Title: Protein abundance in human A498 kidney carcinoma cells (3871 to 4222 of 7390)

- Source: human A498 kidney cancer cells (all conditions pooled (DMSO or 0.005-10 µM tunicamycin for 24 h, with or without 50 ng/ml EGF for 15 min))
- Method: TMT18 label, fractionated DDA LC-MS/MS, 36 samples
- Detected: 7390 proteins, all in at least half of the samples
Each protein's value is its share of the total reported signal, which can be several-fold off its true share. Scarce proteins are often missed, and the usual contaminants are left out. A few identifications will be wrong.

Pre-mRNA-splicing factor SLU7 (SLU7): 38 ppm; Ubiquitin-like protein 5 (UBL5): 38 ppm; Phosphatidylinositol-3-phosphate phosphatase MTMR1 (MTMR1): 38 ppm; Histone deacetylase 3 (HDAC3): 38 ppm; Protein Hook homolog 1 (HOOK1): 38 ppm; Di-N-acetylchitobiase (CTBS): 38 ppm; tRNA (guanine(6)-N(2))-methyltransferase THUMP3 (THUMPD3): 38 ppm; Testis-expressed protein 264 (TEX264): 38 ppm; Cytosolic Fe-S cluster assembly factor NUBP2 (NUBP2): 38 ppm; Serine/threonine-protein kinase tousled-like 1 (TLK1): 38 ppm; Transcription initiation factor IIB (GTF2B): 38 ppm; Pseudouridylate synthase RPUSD2 (RPUSD2): 38 ppm; Histone PARylation factor 1 (HPF1): 38 ppm; Chromatin target of PRMT1 protein (CHTOP): 38 ppm; Protein YIPF3 (YIPF3): 38 ppm.
FLYWCH family member 2 (FLYWCH2): 38 ppm; Large ribosomal subunit protein bL20m (MRPL20): 38 ppm; Ubiquitin-associated protein 1 (UBAP1): 38 ppm; Mitochondrial ribonuclease P catalytic subunit (PRORP): 38 ppm; Molybdenum cofactor sulfurase (MOCOS): 38 ppm; Ubiquitin carboxyl-terminal hydrolase 36 (USP36): 38 ppm; FYVE, RhoGEF and PH domain-containing protein 4 (FGD4): 38 ppm; Ubiquitin-conjugating enzyme E2 C (UBE2C): 38 ppm; Pre-mRNA-splicing factor 38A (PRPF38A): 38 ppm; Vacuolar fusion protein MON1 homolog B (MON1B): 38 ppm; Small ribosomal subunit protein uS10m (MRPS10): 38 ppm; CDP-diacylglycerol--inositol 3-phosphatidyltransferase (CDIPT): 38 ppm; L-fucose kinase (FCSK): 38 ppm; TNFAIP3-interacting protein 1 (TNIP1): 38 ppm; Syntaxin-8 (STX8): 38 ppm.
Sec1 family domain-containing protein 2 (SCFD2): 38 ppm; tRNA N(3)-cytidine methyltransferase METTL2B (METTL2B/METTL2A): 38 ppm; SWI/SNF-related matrix-associated actin-dependent regulator of chromatin subfamily A-like protein 1 (SMARCAL1): 38 ppm; Methylsterol monooxygenase 1 (MSMO1): 38 ppm; Signal-induced proliferation-associated protein 1 (SIPA1): 37 ppm; Hyccin (HYCC1): 37 ppm; DnaJ homolog subfamily B member 2 (DNAJB2): 37 ppm; Iron-sulfur cluster assembly 1 homolog, mitochondrial (ISCA1): 37 ppm; Glia maturation factor beta (GMFB): 37 ppm; F-box/LRR-repeat protein 18 (FBXL18): 37 ppm; Retinol dehydrogenase 11 (RDH11): 37 ppm; Protein EFR3 homolog A (EFR3A): 37 ppm; Glutamine amidotransferase-like class 1 domain-containing protein 1 (GATD1): 37 ppm; DnaJ homolog subfamily C member 25 (DNAJC25): 37 ppm; Paired box protein Pax-8 (PAX8): 37 ppm.
DNA repair endonuclease XPF (ERCC4): 37 ppm; Chromatin assembly factor 1 subunit A (CHAF1A): 37 ppm; Bis(5'-nucleosyl)-tetraphosphatase [asymmetrical] (NUDT2): 37 ppm; Phospholipid-transporting ATPase IH (ATP11A): 37 ppm; Patatin-like phospholipase domain-containing protein 6 (PNPLA6): 37 ppm; DnaJ homolog subfamily C member 1 (DNAJC1): 37 ppm; DNA-directed RNA polymerases I and III subunit RPAC2 (POLR1D): 37 ppm; Small ribosomal subunit protein mS33 (MRPS33): 37 ppm; Probable ATP-dependent RNA helicase DDX52 (DDX52): 37 ppm; Son of sevenless homolog 1 (SOS1): 37 ppm; Katanin p80 WD40 repeat-containing subunit B1 (KATNB1): 37 ppm; RNA polymerase-associated protein LEO1 (LEO1): 37 ppm; Multifunctional methyltransferase subunit TRM112-like protein (TRMT112): 37 ppm; Cytoplasmic protein NCK2 (NCK2): 37 ppm; F-box only protein 7 (FBXO7): 37 ppm.
ATP synthase F(0) complex subunit e, mitochondrial (ATP5ME): 37 ppm; Prolyl 3-hydroxylase OGFOD1 (OGFOD1): 37 ppm; Protein mono-ADP-ribosyltransferase PARP10 (PARP10): 37 ppm; Collagen alpha-1(VII) chain (COL7A1): 37 ppm; Protein arginine methyltransferase NDUFAF7, mitochondrial (NDUFAF7): 37 ppm; Probable U3 small nucleolar RNA-associated protein 11 (UTP11): 37 ppm; Methionine-R-sulfoxide reductase B2, mitochondrial (MSRB2): 37 ppm; THO complex subunit 6 (THOC6): 37 ppm; Zinc finger protein 579 (ZNF579): 37 ppm; DNA-directed RNA polymerase II subunit RPB9 (POLR2I): 37 ppm; tRNA (34-2'-O)-methyltransferase regulator WDR6 (WDR6): 37 ppm; Diphosphoinositol polyphosphate phosphohydrolase 2 (NUDT4/NUDT4B): 36 ppm; Zinc finger protein 106 (ZNF106): 36 ppm; Golgi to ER traffic protein 4 homolog (GET4): 36 ppm; Mitochondrial Rho GTPase 1 (RHOT1): 36 ppm.
Glutamine and serine-rich protein 1 (QSER1): 36 ppm; Tissue alpha-L-fucosidase (FUCA1): 36 ppm; Histone acetyltransferase p300 (EP300): 36 ppm; RWD domain-containing protein 1 (RWDD1): 36 ppm; 18S rRNA (guanine-N(7))-methyltransferase (BUD23): 36 ppm; Coiled-coil domain-containing protein 134 (CCDC134): 36 ppm; Nucleotide exchange factor SIL1 (SIL1): 36 ppm; Succinate-semialdehyde dehydrogenase, mitochondrial (ALDH5A1): 36 ppm; PDZ domain-containing protein 8 (PDZD8): 36 ppm; N-acetylglucosamine-6-phosphate deacetylase (AMDHD2): 36 ppm; Secernin-3 (SCRN3): 36 ppm; NADH dehydrogenase [ubiquinone] 1 alpha subcomplex subunit 13 (NDUFA13): 36 ppm; Small ribosomal subunit protein mS25 (MRPS25): 36 ppm; Serine/threonine-protein phosphatase 6 regulatory ankyrin repeat subunit A (ANKRD28): 36 ppm; Thioredoxin-like protein 4A (TXNL4A): 36 ppm.
Trafficking protein particle complex subunit 11 (TRAPPC11): 36 ppm; Atlastin-2 (ATL2): 36 ppm; Protein Dr1 (DR1): 36 ppm; Tetratricopeptide repeat protein 17 (TTC17): 36 ppm; Laminin subunit alpha-1 (LAMA1): 36 ppm; PH and SEC7 domain-containing protein 3 (PSD3): 36 ppm; Large ribosomal subunit protein bL27m (MRPL27): 36 ppm; Kelch-like protein 12 (KLHL12): 36 ppm; Mitochondrial import receptor subunit TOM20 homolog (TOMM20): 36 ppm; Tissue factor pathway inhibitor 2 (TFPI2): 36 ppm; Cadherin-11 (CDH11): 36 ppm; GPI-anchor transamidase (PIGK): 36 ppm; Transforming acidic coiled-coil-containing protein 3 (TACC3): 36 ppm; Myotubularin-related protein 9 (MTMR9): 36 ppm; Histamine N-methyltransferase (HNMT): 36 ppm.
Small ribosomal subunit protein mS40 (MRPS18B): 36 ppm; Serine/threonine-protein kinase RIO2 (RIOK2): 36 ppm; 1-acyl-sn-glycerol-3-phosphate acyltransferase gamma (AGPAT3): 36 ppm; Transmembrane protein 192 (TMEM192): 36 ppm; PITH domain-containing protein 1 (PITHD1): 36 ppm; Small ribosomal subunit protein uS15m (MRPS15): 36 ppm; Armadillo-like helical domain-containing protein 3 (ARMH3): 36 ppm; Endoplasmic reticulum protein SC65 (P3H4): 36 ppm; Up-regulator of cell proliferation (URGCP): 36 ppm; Transcription regulator protein BACH1 (BACH1): 36 ppm; PH-interacting protein (PHIP): 36 ppm; Mitochondrial carnitine/acylcarnitine carrier protein (SLC25A20): 36 ppm; Katanin p60 ATPase-containing subunit A-like 1 (KATNAL1): 36 ppm; Tripartite motif-containing protein 3 (TRIM3): 36 ppm; Oxysterol-binding protein-related protein 11 (OSBPL11): 36 ppm.
Rho guanine nucleotide exchange factor 11 (ARHGEF11): 36 ppm; Ubiquitin carboxyl-terminal hydrolase 4 (USP4): 36 ppm; G2/mitotic-specific cyclin-B1 (CCNB1): 36 ppm; tRNA N6-adenosine threonylcarbamoyltransferase, mitochondrial (OSGEPL1): 36 ppm; CYFIP-related Rac1 interactor A (CYRIA): 36 ppm; Tropomyosin beta chain (TPM2): 35 ppm; Nuclear cap-binding protein subunit 3 (NCBP3): 35 ppm; Dephospho-CoA kinase domain-containing protein (DCAKD): 35 ppm; Abscission/NoCut checkpoint regulator (ZFYVE19): 35 ppm; Geranylgeranyl transferase type-2 subunit alpha (RABGGTA): 35 ppm; MICOS complex subunit MIC27 (APOOL): 35 ppm; HEAT repeat-containing protein 5A (HEATR5A): 35 ppm; NADH dehydrogenase [ubiquinone] 1 beta subcomplex subunit 7 (NDUFB7): 35 ppm; Vacuolar protein sorting-associated protein 52 homolog (VPS52): 35 ppm; 2-aminoethanethiol dioxygenase (ADO): 35 ppm.
Zinc finger protein-like 1 (ZFPL1): 35 ppm; Ganglioside GM2 activator (GM2A): 35 ppm; Ubiquitin-associated domain-containing protein 1 (UBAC1): 35 ppm; Acyl-coenzyme A synthetase ACSM3, mitochondrial (ACSM3): 35 ppm; Anaphase-promoting complex subunit 2 (ANAPC2): 35 ppm; Coiled-coil domain-containing protein 25 (CCDC25): 35 ppm; CXXC-type zinc finger protein 1 (CXXC1): 35 ppm; Synaptojanin-2 (SYNJ2): 35 ppm; Serine/threonine-protein phosphatase 2A 56 kDa regulatory subunit gamma isoform (PPP2R5C): 35 ppm; Zinc finger protein 346 (ZNF346): 35 ppm; Integrin alpha-4 (ITGA4): 35 ppm; Adrenodoxin, mitochondrial (FDX1): 35 ppm; Alpha-N-acetylglucosaminidase (NAGLU): 35 ppm; MOB-like protein phocein (MOB4): 35 ppm; Transcription termination factor 3, mitochondrial (MTERF3): 35 ppm.
BSD domain-containing protein 1 (BSDC1): 35 ppm; Ubiquitin carboxyl-terminal hydrolase 13 (USP13): 35 ppm; Envoplakin (EVPL): 35 ppm; Ubiquitin-associated domain-containing protein 2 (UBAC2): 35 ppm; Large ribosomal subunit protein mL48 (MRPL48): 35 ppm; Nuclear envelope pore membrane protein POM 121 (POM121): 35 ppm; Ras GTPase-activating protein nGAP (RASAL2): 35 ppm; Galactose-1-phosphate uridylyltransferase (GALT): 35 ppm; Nitric oxide-associated protein 1 (NOA1): 35 ppm; Ras-related protein Rab-4A (RAB4A): 35 ppm; FUN14 domain-containing protein 2 (FUNDC2): 35 ppm; Kinesin light chain 2 (KLC2): 35 ppm; Atypical kinase COQ8B, mitochondrial (COQ8B): 35 ppm; General transcription factor IIH subunit 2-like protein (GTF2H2C/GTF2H2): 35 ppm; Target of EGR1 protein 1 (TOE1): 35 ppm.
Haloacid dehalogenase-like hydrolase domain-containing 5 (HDHD5): 35 ppm; Nonsense-mediated mRNA decay factor SMG9 (SMG9): 34 ppm; GPN-loop GTPase 1 (GPN1): 34 ppm; Ubiquitin carboxyl-terminal hydrolase 19 (USP19): 34 ppm; U3 small nucleolar ribonucleoprotein protein IMP3 (IMP3): 34 ppm; WD repeat and FYVE domain-containing protein 3 (WDFY3): 34 ppm; Syntaxin-17 (STX17): 34 ppm; Ribonuclease H2 subunit B (RNASEH2B): 34 ppm; Protein MAK16 homolog (MAK16): 34 ppm; F-box only protein 3 (FBXO3): 34 ppm; Ras association domain-containing protein 2 (RASSF2): 34 ppm; Pleckstrin homology domain-containing family G member 3 (PLEKHG3): 34 ppm; Serine/threonine-protein kinase 26 (STK26): 34 ppm; Zinc finger protein 316 (ZNF316): 34 ppm; Polyglutamine-binding protein 1 (PQBP1): 34 ppm.
Dehydrogenase/reductase SDR family member 4 (DHRS4): 34 ppm; Notchless protein homolog 1 (NLE1): 34 ppm; LIM domain kinase 1 (LIMK1): 34 ppm; Zinc transporter SLC39A7 (SLC39A7): 34 ppm; Large ribosomal subunit protein uL10m (MRPL10): 34 ppm; Casein kinase I isoform epsilon (CSNK1E): 34 ppm; Transcription initiation factor TFIID subunit 5 (TAF5): 34 ppm; Probable ATP-dependent RNA helicase DDX60 (DDX60): 34 ppm; SWI/SNF-related matrix-associated actin-dependent regulator of chromatin subfamily A member 4 (SMARCA4): 34 ppm; Holocytochrome c-type synthase (HCCS): 34 ppm; SURP and G-patch domain-containing protein 1 (SUGP1): 34 ppm; COMM domain-containing protein 4 (COMMD4): 34 ppm; Receptor-type tyrosine-protein phosphatase kappa (PTPRK): 34 ppm; Vacuolar protein-sorting-associated protein 36 (VPS36): 34 ppm; Charged multivesicular body protein 6 (CHMP6): 34 ppm.
Target of rapamycin complex subunit LST8 (MLST8): 34 ppm; Nidogen-1 (NID1): 34 ppm; Phosphatidylinositol 4-kinase beta (PI4KB): 34 ppm; SH3 domain-binding protein 5-like (SH3BP5L): 34 ppm; Lysine-specific demethylase 2A (KDM2A): 34 ppm; Protein farnesyltransferase/geranylgeranyltransferase type-1 subunit alpha (FNTA): 34 ppm; Cytochrome c oxidase subunit 7A2-like, mitochondrial (COX7A2L): 34 ppm; Cell cycle control protein 50A (TMEM30A): 34 ppm; Transmembrane protein 11, mitochondrial (TMEM11): 34 ppm; Cytokine receptor-like factor 3 (CRLF3): 34 ppm; Glia-derived nexin (SERPINE2): 34 ppm; Sialidase-1 (NEU1): 34 ppm; Cilia- and flagella-associated protein 36 (CFAP36): 34 ppm; ADP-ribosylation factor-like protein 8A (ARL8A): 34 ppm; mRNA-decapping enzyme 1B (DCP1B): 34 ppm.
Calcium uptake protein 2, mitochondrial (MICU2): 34 ppm; Protein strawberry notch homolog 1 (SBNO1): 33 ppm; C-terminal-binding protein 1 (CTBP1): 33 ppm; Solute carrier family 12 member 9 (SLC12A9): 33 ppm; Mediator of RNA polymerase II transcription subunit 16 (MED16): 33 ppm; BRCA1-associated protein (BRAP): 33 ppm; Transcription termination factor 2 (TTF2): 33 ppm; tRNA N6-adenosine threonylcarbamoyltransferase (OSGEP): 33 ppm; Protocadherin gamma-B5 (PCDHGB5/PCDHGB2/PCDHGB1): 33 ppm; GTPase Era, mitochondrial (ERAL1): 33 ppm; Protein-tyrosine kinase 2-beta (PTK2B): 33 ppm; RING finger protein 214 (RNF214): 33 ppm; Small ribosomal subunit protein bS6m (MRPS6): 33 ppm; Metaxin-3 (MTX3): 33 ppm; Growth hormone-inducible transmembrane protein (GHITM): 33 ppm.
Rab GTPase-activating protein 1-like (RABGAP1L): 33 ppm; Transmembrane 9 superfamily member 1 (TM9SF1): 33 ppm; Phosphatidylinositol 3-kinase regulatory subunit alpha (PIK3R1): 33 ppm; NADH dehydrogenase [ubiquinone] 1 alpha subcomplex assembly factor 4 (NDUFAF4): 33 ppm; U3 small nucleolar RNA-associated protein NOL7 (NOL7): 33 ppm; IQ motif and SEC7 domain-containing protein 2 (IQSEC2): 33 ppm; ADP-ribose glycohydrolase MACROD1 (MACROD1): 33 ppm; Sorting nexin-18 (SNX18): 33 ppm; Transmembrane protein 245 (TMEM245): 33 ppm; Tetratricopeptide repeat protein 19, mitochondrial (TTC19): 33 ppm; Carbonic anhydrase 9 (CA9): 33 ppm; Protein DDI1 homolog 2 (DDI2): 33 ppm; Ragulator complex protein LAMTOR1 (LAMTOR1): 33 ppm; Armadillo repeat-containing protein 8 (ARMC8): 33 ppm; Prostaglandin reductase 2 (PTGR2): 33 ppm.
Nucleoporin Nup43 (NUP43): 33 ppm; Myocardin-related transcription factor B (MRTFB): 33 ppm; Nuclear receptor coactivator 2 (NCOA2): 33 ppm; Exosome complex component RRP4 (EXOSC2): 33 ppm; Sideroflexin-2 (SFXN2): 33 ppm; RNA-binding protein 34 (RBM34): 33 ppm; G protein pathway suppressor 2 (GPS2): 33 ppm; NADH dehydrogenase [ubiquinone] 1 alpha subcomplex subunit 3 (NDUFA3): 33 ppm; Cerebellar degeneration-related protein 2 (CDR2): 33 ppm; 5'-deoxynucleotidase HDDC2 (HDDC2): 33 ppm; Long-chain fatty acid transport protein 1 (SLC27A1): 33 ppm; COMM domain-containing protein 6 (COMMD6): 33 ppm; 2-oxoisovalerate dehydrogenase subunit alpha, mitochondrial (BCKDHA): 33 ppm; N-acetylgalactosamine-6-sulfatase (GALNS): 33 ppm; M-phase phosphoprotein 8 (MPHOSPH8): 33 ppm.
tRNA endonuclease ANKZF1 (ANKZF1): 33 ppm; Ras-related protein Rap-2b (RAP2B): 33 ppm; RUN and FYVE domain-containing protein 2 (RUFY2): 33 ppm; Sickle tail protein homolog (KIAA1217): 33 ppm; Dynamin-binding protein (DNMBP): 33 ppm; Transcription factor JunB (JUNB): 33 ppm; AP-4 complex accessory subunit RUSC2 (RUSC2): 33 ppm; Coilin (COIL): 33 ppm; Ubiquitin-like FUBI-ribosomal protein eS30 fusion protein (FAU): 33 ppm; Podocalyxin (PODXL): 33 ppm; tRNA (adenine(58)-N(1))-methyltransferase non-catalytic subunit TRM6 (TRMT6): 33 ppm; Choline transporter-like protein 2 (SLC44A2): 33 ppm; Methylthioribose-1-phosphate isomerase (MRI1): 33 ppm; BMP-2-inducible protein kinase (BMP2K): 33 ppm; CXADR-like membrane protein (CLMP): 33 ppm.
(Lyso)-N-acylphosphatidylethanolamine lipase (ABHD4): 33 ppm; Large ribosomal subunit protein mL55 (MRPL55): 32 ppm; Solute carrier family 35 member E1 (SLC35E1): 32 ppm; V-type proton ATPase subunit G 1 (ATP6V1G1): 32 ppm; E3 ubiquitin-protein ligase RNF5 (RNF5): 32 ppm; CTD small phosphatase-like protein 2 (CTDSPL2): 32 ppm; Ubiquitin carboxyl-terminal hydrolase 34 (USP34): 32 ppm; 1-acyl-sn-glycerol-3-phosphate acyltransferase epsilon (AGPAT5): 32 ppm; Glycolipid transfer protein (GLTP): 32 ppm; SEC14 domain and spectrin repeat-containing protein 1 (SESTD1): 32 ppm; ADP-ribosylation factor-related protein 1 (ARFRP1): 32 ppm; RNA binding protein fox-1 homolog 2 (RBFOX2/RBFOX1): 32 ppm; ATP synthase F(0) complex subunit k, mitochondrial (ATP5MK): 32 ppm; Histone deacetylase 4 (HDAC4): 32 ppm; BCL2/adenovirus E1B 19 kDa protein-interacting protein 2 (BNIP2): 32 ppm.
MARCKS-related protein (MARCKSL1): 32 ppm; Cytochrome c oxidase subunit 6A1, mitochondrial (COX6A1): 32 ppm; E3 ubiquitin-protein ligase RNF216 (RNF216): 32 ppm; WD repeat-containing protein 41 (WDR41): 32 ppm; Serine/threonine-protein kinase LMTK2 (LMTK2): 32 ppm; Dynamin-3 (DNM3): 32 ppm; Retinol dehydrogenase 10 (RDH10): 32 ppm; Dynactin subunit 6 (DCTN6): 32 ppm; Integral membrane protein 2B (ITM2B): 32 ppm; UPF0488 protein C8orf33 (C8orf33): 32 ppm; N-lysine methyltransferase SMYD2 (SMYD2): 32 ppm; Specifically androgen-regulated gene protein (SARG): 32 ppm; Interferon-related developmental regulator 1 (IFRD1): 32 ppm; Complex I intermediate-associated protein 30, mitochondrial (NDUFAF1): 32 ppm; Granule associated Rac and RHOG effector protein 1 (GARRE1): 32 ppm.
G protein-regulated inducer of neurite outgrowth 1 (GPRIN1): 32 ppm; Methyl-CpG-binding domain protein 3 (MBD3): 32 ppm; U6 snRNA-associated Sm-like protein LSm8 (LSM8): 32 ppm; Lysosomal phospholipase A and acyltransferase (PLA2G15): 32 ppm; UPF0489 protein C5orf22 (C5orf22): 32 ppm; GATOR2 complex protein MIOS (MIOS): 32 ppm; Ubiquitin carboxyl-terminal hydrolase 40 (USP40): 32 ppm; DNA topoisomerase 3-beta-1 (TOP3B): 32 ppm; Vitamin K epoxide reductase complex subunit 1 (VKORC1): 32 ppm; Mitochondrial import inner membrane translocase subunit Tim10 (TIMM10): 32 ppm; Zinc finger MYM-type protein 4 (ZMYM4): 32 ppm; Coiled-coil domain-containing protein 102A (CCDC102A): 32 ppm; Lysine-specific demethylase 4B (KDM4B): 32 ppm; Neuroguidin (NGDN): 32 ppm; SWI/SNF-related matrix-associated actin-dependent regulator of chromatin subfamily B member 1 (SMARCB1): 32 ppm.
tRNA-dihydrouridine(47) synthase [NAD(P)(+)]-like (DUS3L): 31 ppm; Transmembrane protein 87B (TMEM87B): 31 ppm; MAU2 chromatid cohesion factor homolog (MAU2): 31 ppm; Folylpolyglutamate synthase, mitochondrial (FPGS): 31 ppm; Prefoldin subunit 4 (PFDN4): 31 ppm; m-AAA protease-interacting protein 1, mitochondrial (MAIP1): 31 ppm; Echinoderm microtubule-associated protein-like 3 (EML3): 31 ppm; Glutamyl-tRNA(Gln) amidotransferase subunit B, mitochondrial (GATB): 31 ppm; WW domain-containing adapter protein with coiled-coil (WAC): 31 ppm; Hypoxia-inducible factor 1-alpha inhibitor (HIF1AN): 31 ppm; Caspase activity and apoptosis inhibitor 1 (CAAP1): 31 ppm; Mitochondrial outer membrane protein SLC25A46 (SLC25A46): 31 ppm; Synaptotagmin-like protein 2 (SYTL2): 31 ppm; RNA polymerase II-associated protein 1 (RPAP1): 31 ppm; MAX gene-associated protein (MGA): 31 ppm.
BCAS3 microtubule associated cell migration factor (BCAS3): 31 ppm; BAG family molecular chaperone regulator 5 (BAG5): 31 ppm; ADP-ribosylhydrolase ARH3 (ADPRS): 31 ppm; Kinetochore-associated protein NSL1 homolog (NSL1): 31 ppm; Proton-coupled zinc antiporter SLC30A1 (SLC30A1): 31 ppm; Vitamin K epoxide reductase complex subunit 1-like protein 1 (VKORC1L1): 31 ppm; Proteasomal ATPase-associated factor 1 (PAAF1): 31 ppm; Maspardin (SPG21): 31 ppm; Deoxyhypusine synthase (DHPS): 31 ppm; Non-receptor tyrosine-protein kinase TNK1 (TNK1): 31 ppm; Gem-associated protein 6 (GEMIN6): 31 ppm; Chromodomain-helicase-DNA-binding protein 1-like (CHD1L): 31 ppm; Colorectal mutant cancer protein (MCC): 31 ppm; Laminin subunit alpha-4 (LAMA4): 31 ppm; Probable N-acetyltransferase 14 (NAT14): 31 ppm.
DnaJ homolog subfamily C member 5 (DNAJC5): 31 ppm; 28S rRNA (uridine-N(3))-methyltransferase (SPOUT1): 31 ppm; Small ribosomal subunit protein uS3m (MRPS24): 31 ppm; E1A-binding protein p400 (EP400): 31 ppm; Kinesin-like protein KIF20A (KIF20A): 31 ppm; Espin-like protein (ESPNL): 31 ppm; Coiled-coil domain-containing protein 43 (CCDC43): 31 ppm.